## Effect of BCH-HSP-C01 on the proteome of AP4B1 knockout differentiated human SH-SY5Y cells

Loss of the AP-4 adaptor complex, here modelled by knocking out its AP4B1 subunit in SH-SY5Y neuroblastoma cells, traps the autophagy protein ATG9A at the trans-Golgi network, as seen in AP-4-associated hereditary spastic paraplegia. The retinoic acid-differentiated knockout cells were treated with BCH-HSP-C01, a screening hit that restores ATG9A distribution, or with DMSO vehicle, and whole-cell proteomes were compared.

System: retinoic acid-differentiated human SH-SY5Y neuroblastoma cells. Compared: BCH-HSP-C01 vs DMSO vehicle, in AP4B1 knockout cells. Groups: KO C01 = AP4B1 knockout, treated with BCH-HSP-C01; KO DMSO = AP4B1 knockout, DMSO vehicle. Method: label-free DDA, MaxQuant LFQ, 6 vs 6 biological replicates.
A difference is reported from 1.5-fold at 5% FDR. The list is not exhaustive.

Of 7488 proteins compared, 32 were higher and 14 lower in “KO C01” than in “KO DMSO”.

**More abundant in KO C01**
  IFRD1 – Interferon-related developmental regulator 1	3.1x, 6/6 agree
  CLEC16A – Protein CLEC16A	2.9x, 6/6 agree
  CLSTN1 – Calsyntenin-1	2.8x, 6/6 agree
  CALCOCO1 – Calcium-binding and coiled-coil domain-containing protein 1	2.8x, 6/6 agree
  TNC – Tenascin	2.5x, 6/6 agree
  CLSTN2 – Calsyntenin-2	2.2x, 6/6 agree
  ITM2C – Integral membrane protein 2C	2.2x, 6/6 agree
  LONRF2 – LON peptidase N-terminal domain and RING finger protein 2	2.2x, 6/6 agree
  B4GAT1 – Beta-1,4-glucuronyltransferase 1	2x, 6/6 agree
  IFNGR1 – Interferon gamma receptor 1	2x, 6/6 agree
  ITM2B – Integral membrane protein 2B	1.9x, 6/6 agree
  FSTL1 – Follistatin-related protein 1	1.8x, 6/6 agree
  ALDH1L2 – Mitochondrial 10-formyltetrahydrofolate dehydrogenase	1.8x, 6/6 agree
  APLP2 – Amyloid beta precursor like protein 2	1.8x, 6/6 agree
  APP – Amyloid-beta precursor protein	1.7x, 6/6 agree
  SLC1A5 – Neutral amino acid transporter B(0)	1.7x, 6/6 agree
  TFPI2 – Tissue factor pathway inhibitor 2	1.6x, 6/6 agree
  DDR2 – Discoidin domain-containing receptor 2	1.6x, 6/6 agree
  NIBAN1 – Protein Niban 1	1.6x, 6/6 agree
  SLC7A1 – High affinity cationic amino acid transporter 1	1.6x, 6/6 agree
  RAB11B – Ras-related protein Rab-11B	1.6x, 6/6 agree
  KMT2C – Histone-lysine N-methyltransferase 2C	1.5x, 6/6 agree
  M6PR – Cation-dependent mannose-6-phosphate receptor	1.5x, 6/6 agree
  TFRC – Transferrin receptor protein 1	1.5x, 6/6 agree

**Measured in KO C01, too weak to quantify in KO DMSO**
  PCNX3 – Pecanex-like protein 3	5/6 replicates
  TET3 – Methylcytosine dioxygenase TET3	5/6 replicates
  MGAT1 – Alpha-1,3-mannosyl-glycoprotein 2-beta-N-acetylglucosaminyltransferase	6/6 replicates
  EFHC1 – EF-hand domain-containing protein 1	5/6 replicates
  LUM – Lumican	5/6 replicates
  IFT43 – Intraflagellar transport protein 43 homolog	6/6 replicates
  PDE8A – High affinity cAMP-specific and IBMX-insensitive 3',5'-cyclic phosphodiesterase 8A	6/6 replicates
  MARS2 – Methionine--tRNA ligase, mitochondrial	6/6 replicates

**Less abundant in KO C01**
  LGALS8 – Galectin-8	3.5x, 6/6 agree
  RNF216 – E3 ubiquitin-protein ligase RNF216	3x, 4/4 agree
  RAB13 – Ras-related protein Rab-13	2.7x, 6/6 agree
  SPRY1 – Protein sprouty homolog 1	1.8x, 6/6 agree
  RAB3C – Ras-related protein Rab-3C	1.6x, 6/6 agree

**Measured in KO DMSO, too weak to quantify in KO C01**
  FEM1A – Protein fem-1 homolog A	5/6 replicates
  DNMT3B – DNA (cytosine-5)-methyltransferase 3B	5/6 replicates
  ZNF235 – Zinc finger protein 235	6/6 replicates
  CASKIN1 – Caskin-1	5/6 replicates
  CARTPT – Cocaine- and amphetamine-regulated transcript protein	5/6 replicates
  LENG1 – Leukocyte receptor cluster member 1	5/6 replicates
  SEC14L2 – SEC14-like protein 2	5/6 replicates
  ZBTB41 – Zinc finger and BTB domain-containing protein 41	5/6 replicates
  ETS1 – Protein C-ets-1	5/6 replicates

Many of the proteins raised by the compound are membrane proteins that cycle through the Golgi and endosomes, such as APP, APLP2, calsyntenins 1 and 2, ITM2B, ITM2C, the mannose-6-phosphate receptor M6PR and the transferrin receptor. Galectin-8, RAB13 and RAB3C are lower after treatment. Proteins reported only in one group are near the detection limit and should be read with caution.